== VIT_18s0001g09360 Subtilisin-like protease SBT1.7 in Vitis vinifera [F6GZN7] ==

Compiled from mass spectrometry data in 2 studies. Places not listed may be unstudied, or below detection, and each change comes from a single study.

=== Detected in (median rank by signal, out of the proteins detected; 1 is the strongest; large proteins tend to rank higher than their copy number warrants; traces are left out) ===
leaf petiole | #320 of 3900 (1 study)
leaf petiole (Vitis vinifera with Grapevine red blotch virus) | #440 of 4000 (1 study)
leaf | #460 of 2900 (1 study)
leaf (Vitis vinifera with Grapevine red blotch virus) | #510 of 3000 (1 study)
berry mesocarp | #620 of 1400 (1 study)

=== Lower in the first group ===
veraison vs pre-veraison, in berry mesocarp of Niagara Rosada grapevine: quantified only in Pre-veraison (n=3)
post-veraison vs pre-veraison, in berry mesocarp of Niagara Rosada grapevine: quantified only in Pre-veraison (n=3)